Caenorhabditis elegans CELE_K08F4.1 (AAA+ ATPase domain-containing protein) [Q21350]

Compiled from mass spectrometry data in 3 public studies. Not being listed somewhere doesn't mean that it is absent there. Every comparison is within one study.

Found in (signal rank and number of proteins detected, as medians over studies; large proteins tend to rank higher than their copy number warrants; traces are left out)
whole organism	rank 2100 of 3800 (1 study)

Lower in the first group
whole L1 larvae of Caenorhabditis elegans lin-52(n771) mutants | UV-B (60 mJ/cm2, 6 h) vs mock treatment | 1.6x (n=5)
whole adult Caenorhabditis elegans worms fed E. coli HT115 | tif-1A RNAi vs control RNAi at adult day 12 | 1.8x (n=5)
whole adult Caenorhabditis elegans worms fed E. coli HT115 | ncl-1 RNAi vs control RNAi at adult day 12 | 1.7x (n=5)